Nucleolar protein 8 (NOL8), Sus scrofa [A0A0B8RTF4]

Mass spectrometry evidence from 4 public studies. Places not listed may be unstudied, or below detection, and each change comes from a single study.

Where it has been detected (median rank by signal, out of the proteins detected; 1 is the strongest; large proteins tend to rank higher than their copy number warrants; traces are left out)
  pancreas: #3200 of 6900 (1 study)
  granulosa cells: #2600 of 4300 (1 study)
  anterior pituitary cells: #4000 of 6400 (1 study)
  pancreatic ductal organoids: #5100 of 8300 (1 study)